**Chlamydomonas reinhardtii CHLRE_01g039300v5, Polyadenylate-binding protein**

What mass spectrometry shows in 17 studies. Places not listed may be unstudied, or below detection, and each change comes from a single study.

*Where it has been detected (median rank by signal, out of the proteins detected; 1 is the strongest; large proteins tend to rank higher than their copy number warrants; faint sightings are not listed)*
* cultured cells — #180 of 2300 (15 studies, middle half 150 to 270)

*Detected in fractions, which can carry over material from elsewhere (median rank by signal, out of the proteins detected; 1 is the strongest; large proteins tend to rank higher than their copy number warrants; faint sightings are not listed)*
* cultured cells, membranes — #90 of 1800 (1 study)
* cultured cells, thylakoids — #130 of 2200 (1 study)

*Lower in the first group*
* Chlamydomonas reinhardtii CC-4349 cells grown photoautotrophically | very low CO2 (24 h) vs high CO2, in CP12 deletion mutant | 1.5-fold (n=6)